# Proteins of small extracellular vesicles (pollensomes) released by germinating kiwi pollen (Actinidia chinensis) (rows 1–224 of 896)

Kiwi pollen was germinated in vitro, and the small extracellular vesicles it released into the medium were collected by filtering the supernatant and ultracentrifuging it at 100,000 × g. These vesicles, called pollensomes, are thought to carry signalling molecules and allergens during pollen–pistil interaction. They may resemble animal exosomes, which form inside multivesicular bodies with the help of ESCRT proteins such as ALIX. The vesicle proteins were identified by data-dependent LC-MS/MS and ranked by spectral counts.

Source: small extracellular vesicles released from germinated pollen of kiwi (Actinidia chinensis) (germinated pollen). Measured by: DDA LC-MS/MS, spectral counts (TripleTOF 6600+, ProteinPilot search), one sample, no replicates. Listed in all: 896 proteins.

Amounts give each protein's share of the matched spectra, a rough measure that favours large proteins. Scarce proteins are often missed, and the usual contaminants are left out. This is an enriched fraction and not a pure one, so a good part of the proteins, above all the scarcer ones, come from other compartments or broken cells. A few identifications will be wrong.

| gene | protein name | abundance (%) |
| --- | --- | --- |
| CEY00_Acc01562 | Clathrin heavy chain | 1.3 |
| CEY00_Acc13307 | 5-methyltetrahydropteroyltriglutamate--homocysteine S-methyltransferase | 0.96 |
| CEY00_Acc08519 | S-adenosylmethionine synthase | 0.92 |
| CEY00_Acc08798 | Adenosylhomocysteinase | 0.91 |
| CEY00_Acc03684 | Actin-97 | 0.88 |
| CEY00_Acc00145 | Serine hydroxymethyltransferase | 0.82 |
| CEY00_Acc28561 | phosphoenolpyruvate carboxylase | 0.79 |
| CEY00_Acc00026 | UDP-glucose 4,6-dehydratase | 0.77 |
| CEY00_Acc24941 | phosphopyruvate hydratase | 0.71 |
| CEY00_Acc22894 | ATP citrate synthase | 0.7 |
| CEY00_Acc24243 | UTP--glucose-1-phosphate uridylyltransferase | 0.69 |
| CEY00_Acc08433 | Fructose-bisphosphate aldolase | 0.68 |
| CEY00_Acc08323 | inorganic diphosphatase | 0.67 |
| CEY00_Acc26013 | Heat shock cognate protein | 0.67 |
| CEY00_Acc08525 | Cell division cycle protein 48 | 0.66 |
| CEY00_Acc07949 | Guanosine nucleotide diphosphate dissociation inhibitor | 0.65 |
| CEY00_Acc18849 | Elongation factor | 0.63 |
| CEY00_Acc11905 | Tubulin beta chain | 0.62 |
| CEY00_Acc32322 | Heat shock protein 70 family protein | 0.61 |
| CEY00_Acc00387 | Methylenetetrahydrofolate reductase | 0.58 |
| CEY00_Acc19094 | phosphoglycerate mutase (2,3-diphosphoglycerate-independent) | 0.56 |
| CEY00_Acc30791 | UDP-arabinopyranose mutase | 0.56 |
| CEY00_Acc07921 | Glutamine synthetase | 0.55 |
| CEY00_Acc05600 | Glyceraldehyde-3-phosphate dehydrogenase | 0.55 |
| CEY00_Acc30759 | UDP-glucose 6-dehydrogenase | 0.52 |
| CEY00_Acc22169 | Phospholipase D | 0.51 |
| CEY00_Acc18950 | 26S proteasome non-ATPase regulatory subunit 2 homolog | 0.5 |
| CEY00_Acc14608 | BEACH domain-containing protein | 0.49 |
| CEY00_Acc26501 | phosphoenolpyruvate carboxylase | 0.47 |
| PFP-BETA | Pyrophosphate--fructose 6-phosphate 1-phosphotransferase subunit beta | 0.47 |
| CEY00_Acc12727 | T-complex protein 1 subunit beta | 0.46 |
| PFP-ALPHA | Pyrophosphate--fructose 6-phosphate 1-phosphotransferase subunit alpha | 0.45 |
| CEY00_Acc25802 | pyruvate decarboxylase | 0.44 |
| CEY00_Acc26271 | Phosphoglycerate kinase | 0.43 |
| CEY00_Acc25930 | Elongation factor 1-alpha | 0.43 |
| CEY00_Acc29499 | RNA helicase | 0.4 |
| CEY00_Acc02353 | Tubulin alpha chain | 0.4 |
| CEY00_Acc18148 | T-complex protein 1 subunit gamma | 0.38 |
| CEY00_Acc02758 | Pectinesterase | 0.37 |
| CEY00_Acc29371 | 40S ribosomal protein like | 0.37 |
| CEY00_Acc28398 | phosphoglucomutase (alpha-D-glucose-1,6-bisphosphate-dependent) | 0.37 |
| CEY00_Acc07674 | T-complex protein 1 subunit alpha | 0.36 |
| CEY00_Acc24911 | fructokinase | 0.36 |
| CEY00_Acc32660 | CCT-theta | 0.36 |
| CEY00_Acc03164 | Protein fluG like | 0.36 |
| CEY00_Acc17611 | 26S protease regulatory subunit 7 | 0.36 |
| CEY00_Acc21182 | 14-3-3-like protein | 0.36 |
| CEY00_Acc29273 | T-complex protein 1 subunit delta | 0.35 |
| CEY00_Acc03372 | T-complex protein 1 subunit epsilon | 0.34 |
| CEY00_Acc19226 | UDP-glucose 4,6-dehydratase | 0.34 |
| CEY00_Acc00271 | isoleucine--tRNA ligase | 0.33 |
| CEY00_Acc19265 | Exopolygalacturonase | 0.33 |
| CEY00_Acc26192 | T-complex protein 1 subunit eta | 0.33 |
| CEY00_Acc26895 | Plasma membrane ATPase | 0.32 |
| CEY00_Acc03670 | UDP-glucuronate decarboxylase | 0.32 |
| CEY00_Acc29603 | glycine--tRNA ligase | 0.32 |
| CEY00_Acc29120 | Malic enzyme | 0.32 |
| CEY00_Acc29411 | Serine/threonine-protein phosphatase 2A | 0.31 |
| CEY00_Acc06472 | Sucrose-phosphate synthase | 0.31 |
| CEY00_Acc06638 | methionine--tRNA ligase | 0.3 |
| CEY00_Acc12936 | Beta-galactosidase | 0.3 |
| CEY00_Acc01635 | Triosephosphate isomerase, cytosolic | 0.3 |
| SAM1 | S-adenosylmethionine synthase 1 | 0.3 |
| CEY00_Acc29166 | 26S protease regulatory subunit 8 A | 0.29 |
| CEY00_Acc21816 | mitogen-activated protein kinase | 0.29 |
| CEY00_Acc16329 | Probable 26S proteasome non-ATPase regulatory subunit 3 | 0.29 |
| CEY00_Acc28065 | Tripeptidyl-peptidase 2 | 0.29 |
| CEY00_Acc27437 | Adenosine kinase | 0.29 |
| CEY00_Acc32008 | 26S proteasome regulatory subunit 4 A like | 0.28 |
| CEY00_Acc18832 | Patellin-4 like | 0.28 |
| CEY00_Acc11463 | Alkaline/neutral invertase | 0.28 |
| CEY00_Acc02077 | Malate dehydrogenase | 0.28 |
| CEY00_Acc01892 | 26S proteasome regulatory subunit 6B homolog | 0.27 |
| CEY00_Acc32956 | 26S proteasome non-ATPase regulatory subunit like | 0.27 |
| CEY00_Acc00498 | oligopeptidase A | 0.27 |
| CEY00_Acc13454 | Fructose-bisphosphate aldolase | 0.27 |
| CEY00_Acc11124 | 26S protease regulatory subunit S10B B | 0.27 |
| CEY00_Acc16434 | Myosin-9 like | 0.27 |
| CEY00_Acc32822 | Carbonic anhydrase | 0.26 |
| CEY00_Acc18768 | glutamate--tRNA ligase | 0.26 |
| CEY00_Acc27374 | GDP-mannose 3,5-epimerase | 0.26 |
| CEY00_Acc19167 | Acetyl-CoA acetyltransferase | 0.26 |
| CEY00_Acc31466 | 14-3-3-like protein GF14 iota | 0.26 |
| CEY00_Acc06573 | 26S protease regulatory subunit 6A | 0.26 |
| CEY00_Acc05865 | T-complex protein 1 subunit zeta 1 like | 0.25 |
| CEY00_Acc11390 | Aminopeptidase | 0.25 |
| CEY00_Acc17793 | Heat shock 70 protein | 0.25 |
| CEY00_Acc17948 | Ribonuclease | 0.25 |
| CEY00_Acc16978 | 5-methyltetrahydropteroyltriglutamate--homocysteine S-methyltransferase | 0.25 |
| CEY00_Acc05553 | Exocyst subunit Exo70 family protein | 0.25 |
| CEY00_Acc02704 | Sorbitol dehydrogenase | 0.23 |
| CEY00_Acc12030 | 26S proteasome non-ATPase regulatory subunit like | 0.23 |
| CEY00_Acc01990 | 26S proteasome non-ATPase regulatory subunit 1 homolog | 0.23 |
| CEY00_Acc14560 | Leucine aminopeptidase | 0.23 |
| CEY00_Acc28195 | aspartate--tRNA ligase | 0.23 |
| CEY00_Acc22057 | Glyceraldehyde-3-phosphate dehydrogenase | 0.22 |
| CEY00_Acc24018 | 60S ribosomal protein | 0.22 |
| CEY00_Acc25163 | alpha,alpha-trehalose-phosphate synthase (UDP-forming) | 0.22 |
| CEY00_Acc10023 | UDP-4-keto-6-deoxy-D-glucose 3,5-epimerase/UDP-4-keto-L-rhamnose 4-keto-reductase | 0.22 |
| CEY00_Acc08096 | 26S proteasome non-ATPase regulatory subunit 12 A like | 0.22 |
| CEY00_Acc13051 | arginine--tRNA ligase | 0.21 |
| CEY00_Acc31472 | UDP-glucose 6-dehydrogenase | 0.21 |
| CEY00_Acc21809 | phosphoethanolamine N-methyltransferase | 0.21 |
| CEY00_Acc26584 | Guanine nucleotide-binding protein subunit beta-like protein | 0.21 |
| CEY00_Acc16837 | Aldo-keto reductase family 4 member like | 0.21 |
| CEY00_Acc26571 | Glutamine synthetase | 0.21 |
| CEY00_Acc16095 | Proteasome subunit beta | 0.21 |
| CEY00_Acc00046 | 40S ribosomal protein | 0.2 |
| CEY00_Acc20442 | Alanine--tRNA ligase | 0.2 |
| CEY00_Acc00297 | fructokinase | 0.2 |
| CEY00_Acc15075 | RNA helicase | 0.2 |
| CEY00_Acc12125 | HECT-type E3 ubiquitin transferase | 0.2 |
| CEY00_Acc16162 | Eukaryotic translation initiation factor 3 subunit B | 0.2 |
| CEY00_Acc28271 | Pyruvate kinase | 0.2 |
| CEY00_Acc28827 | Beta-adaptin-like protein | 0.2 |
| CEY00_Acc32812 | ATP citrate synthase | 0.19 |
| CEY00_Acc02428 | ADP-ribosylation factor | 0.19 |
| CEY00_Acc32292 | Glutelin type-B 4 basic chain like | 0.19 |
| CEY00_Acc02330 | Uncharacterized protein | 0.19 |
| CEY00_Acc24244 | Isocitrate dehydrogenase | 0.19 |
| CEY00_Acc32362 | Proteasome subunit alpha type | 0.19 |
| CEY00_Acc33054 | Galactokinase | 0.19 |
| CEY00_Acc32143 | UDP-glucuronate decarboxylase | 0.19 |
| CEY00_Acc10775 | Peptidyl-prolyl cis-trans isomerase | 0.19 |
| CEY00_Acc21872 | phenylalanine--tRNA ligase | 0.19 |
| CEY00_Acc22545 | Aspartate aminotransferase | 0.19 |
| CEY00_Acc04563 | sulfate adenylyltransferase | 0.19 |
| CEY00_Acc32563 | L-ascorbate oxidase | 0.19 |
| CEY00_Acc12905 | Histidine--tRNA ligase, cytoplasmic | 0.18 |
| CEY00_Acc22343 | Proteasome subunit alpha type | 0.18 |
| CEY00_Acc32830 | AP-1 complex subunit gamma | 0.18 |
| CEY00_Acc32897 | Tetratricopeptide repeat protein like | 0.18 |
| CEY00_Acc05343 | Glutamate decarboxylase | 0.18 |
| CEY00_Acc30482 | Pyruvate kinase | 0.18 |
| CEY00_Acc17174 | adenylate kinase | 0.18 |
| CEY00_Acc24900 | Cyclase-associated protein | 0.18 |
| CEY00_Acc10146 | Eukaryotic translation initiation factor 3 subunit C | 0.18 |
| CEY00_Acc28768 | 26S proteasome non-ATPase regulatory subunit 8 A like | 0.18 |
| CEY00_Acc19297 | Heat shock protein like | 0.17 |
| CEY00_Acc17619 | Proteasome subunit alpha type | 0.17 |
| CEY00_Acc28905 | Hsp70-Hsp90 organizing protein | 0.17 |
| CEY00_Acc08442 | Pyruvate kinase | 0.17 |
| CEY00_Acc00085 | Vacuolar-sorting receptor 1 like | 0.17 |
| CEY00_Acc28624 | Malic enzyme | 0.17 |
| CEY00_Acc30165 | 60S ribosomal protein L12 | 0.17 |
| CEY00_Acc07278 | Alkaline/neutral invertase | 0.17 |
| CEY00_Acc31808 | pyridoxal 5'-phosphate synthase (glutamine hydrolyzing) | 0.17 |
| CEY00_Acc01173 | Mannitol dehydrogenase | 0.17 |
| CEY00_Acc24869 | Heat shock protein 70 family protein | 0.17 |
| CEY00_Acc01967 | Guanosine nucleotide diphosphate dissociation inhibitor | 0.17 |
| CEY00_Acc13322 | ubiquitinyl hydrolase 1 | 0.17 |
| A0A2R6PK45 | 40S ribosomal protein S16 | 0.17 |
| CEY00_Acc23993 | Programmed cell death protein | 0.17 |
| CEY00_Acc24804 | 60S ribosomal protein | 0.16 |
| CEY00_Acc33208 | Proteasome subunit beta | 0.16 |
| CEY00_Acc23636 | Proteasome subunit alpha type | 0.16 |
| CEY00_Acc29532 | glycerol kinase | 0.16 |
| CEY00_Acc21863 | Early nodulin-like protein | 0.16 |
| CEY00_Acc00370 | Type I inositol polyphosphate 5-phosphatase | 0.16 |
| CEY00_Acc19830 | Desiccation protectant protein like | 0.15 |
| CEY00_Acc32260 | L-ascorbate peroxidase | 0.15 |
| CEY00_Acc21009 | 60S ribosomal protein L6 | 0.15 |
| CEY00_Acc10964 | Elongation factor 1-gamma 2 like | 0.15 |
| CEY00_Acc19966 | Hydroxymethylglutaryl-CoA synthase | 0.15 |
| CEY00_Acc25274 | Proteasome subunit alpha type | 0.15 |
| CEY00_Acc27350 | 40S ribosomal protein like | 0.15 |
| CEY00_Acc01080 | Proteasome subunit alpha type | 0.15 |
| CEY00_Acc25336 | Myosin-11 like | 0.15 |
| CEY00_Acc05205 | GDP-mannose 4,6-dehydratase | 0.15 |
| CEY00_Acc13162 | Small ribosomal subunit protein uS5 | 0.15 |
| CEY00_Acc23028 | 5-methyltetrahydropteroyltriglutamate--homocysteine S-methyltransferase | 0.15 |
| CEY00_Acc19361 | 40S ribosomal protein S8 | 0.14 |
| CEY00_Acc15040 | Aminotransferase | 0.14 |
| CEY00_Acc23370 | 40S ribosomal protein like | 0.14 |
| CEY00_Acc22868 | protein-synthesizing GTPase | 0.14 |
| CEY00_Acc11668 | 14-3-3-like protein | 0.14 |
| CEY00_Acc26179 | Elongation factor 1-beta 2 like | 0.14 |
| CEY00_Acc14678 | S-(hydroxymethyl)glutathione dehydrogenase | 0.14 |
| CEY00_Acc10949 | Cullin-associated NEDD8-dissociated protein 1 | 0.14 |
| CEY00_Acc15267 | Lysine--tRNA ligase | 0.14 |
| CEY00_Acc23735 | Protein WEAK CHLOROPLAST MOVEMENT UNDER BLUE LIGHT 1 like | 0.14 |
| CEY00_Acc15648 | G2-specific protein kinase | 0.14 |
| CEY00_Acc24082 | UTP-monosaccharide-1-phosphate uridylyltransferase | 0.14 |
| CEY00_Acc26002 | Proteasome activator subunit like | 0.13 |
| CEY00_Acc07977 | 40S ribosomal protein | 0.13 |
| CEY00_Acc19001 | Clathrin light chain | 0.13 |
| CEY00_Acc26433 | Ras-related protein RABA1f | 0.13 |
| CEY00_Acc15733 | Bifunctional dTDP-4-dehydrorhamnose 3,5-epimerase/dTDP-4-dehydrorhamnose reductase | 0.13 |
| CEY00_Acc29702 | 26S proteasome regulatory subunit RPN7 | 0.13 |
| CEY00_Acc26450 | Anther-specific protein | 0.13 |
| CEY00_Acc33100 | Translationally-controlled tumor protein | 0.13 |
| CEY00_Acc25816 | 60S acidic ribosomal protein P0 | 0.13 |
| CEY00_Acc07803 | Topless-related protein | 0.13 |
| CEY00_Acc27039 | 60S ribosomal protein like | 0.13 |
| CEY00_Acc07040 | Coatomer subunit gamma | 0.13 |
| CEY00_Acc33337 | Proteasome subunit beta | 0.13 |
| CEY00_Acc17572 | V-type proton ATPase catalytic subunit A | 0.13 |
| CEY00_Acc09278 | Protein transport protein SEC31 B like | 0.13 |
| CEY00_Acc21567 | Phosphoglycerate kinase | 0.13 |
| CEY00_Acc25350 | Serine/threonine protein phosphatase 2A regulatory subunit B''gamma like | 0.13 |
| CEY00_Acc07327 | Glycine-rich RNA-binding protein | 0.13 |
| CEY00_Acc08211 | Proteasome subunit beta | 0.13 |
| CEY00_Acc02249 | 14-3-3-like protein | 0.13 |
| CEY00_Acc02997 | ERBB-3 BINDING PROTEIN 1 | 0.13 |
| CEY00_Acc18041 | Aspartyl aminopeptidase | 0.13 |
| CEY00_Acc23864 | phosphoenolpyruvate carboxykinase (ATP) | 0.13 |
| CEY00_Acc04954 | Polyadenylate-binding protein like | 0.13 |
| CEY00_Acc03547 | 40S ribosomal protein S13 | 0.13 |
| CEY00_Acc13954 | UDP-glucose 4,6-dehydratase | 0.13 |
| CEY00_Acc23001 | Sucrose-phosphatase | 0.13 |
| CEY00_Acc27021 | Small ribosomal subunit protein uS2 | 0.13 |
| CEY00_Acc32754 | Proteasome subunit beta | 0.13 |
| CEY00_Acc25830 | Tubulin beta chain | 0.13 |
| CEY00_Acc25796 | E1 ubiquitin-activating enzyme | 0.13 |
| CEY00_Acc29035 | 26S proteasome non-ATPase regulatory subunit 13 A like | 0.12 |
| CEY00_Acc14164 | Glutathione S-transferase | 0.12 |
| CEY00_Acc02248 | T-complex protein 1 subunit zeta 1 like | 0.12 |
| CEY00_Acc10142 | 40S ribosomal protein like | 0.12 |
| CEY00_Acc02112 | phosphopyruvate hydratase | 0.12 |
| CEY00_Acc05786 | UDP-glucose 6-dehydrogenase | 0.12 |
| CEY00_Acc08755 | 60S ribosomal protein like | 0.12 |
| CEY00_Acc20368 | 60S ribosomal protein | 0.12 |
| CEY00_Acc08081 | Actin-7 | 0.12 |
| CEY00_Acc04050 | Eukaryotic translation initiation factor 3 subunit M | 0.12 |

Clathrin heavy chain ranks first, and clathrin light chain and an AP-2 subunit are also detected, which fits a vesicle population linked to endocytosis. Much of the rest is cytosolic: glycolytic enzymes, the methionine and S-adenosylmethionine cycle (methionine synthase, SAM synthase, adenosylhomocysteinase), several CCT chaperonin subunits and proteasome components. Vesicle pellets can carry cytosolic proteins along, so not every row is necessarily vesicle cargo. Values are each protein's share of all spectra in the sample, not absolute amounts.